# lrp1ab Low-density lipoprotein receptor-related protein 1 isoform X1, Danio rerio

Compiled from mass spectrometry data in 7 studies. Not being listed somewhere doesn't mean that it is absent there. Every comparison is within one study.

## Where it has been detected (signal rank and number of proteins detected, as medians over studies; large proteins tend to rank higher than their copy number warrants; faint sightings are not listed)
- embryo; rank 1200 of 7700 (1 study)
- liver; rank 1300 of 5200 (1 study)
- gastrointestinal tract; rank 780 of 1700 (1 study)
- PAC2 cells; rank 1700 of 6400 (1 study)
- atrium; rank 1800 of 5300 (1 study)
- larva; rank 2200 of 6000 (1 study)
- larval trunk; rank 2400 of 5700 (1 study)
- ventricle; rank 2900 of 5000 (1 study)

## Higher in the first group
- zebrafish PAC2 embryonic cell line cultured cells; day 14 (stationary phase) vs day 8 (exponential phase): 1.8-fold (n=4)
- zebrafish PAC2 embryonic cell line cultured cells; day 28 (late stationary phase) vs day 4 (early exponential phase): 2.6-fold (n=3)
- zebrafish PAC2 embryonic cell line cultured cells; day 18 (early stationary phase) vs day 7 (mid-exponential phase): 2.3-fold (n=3)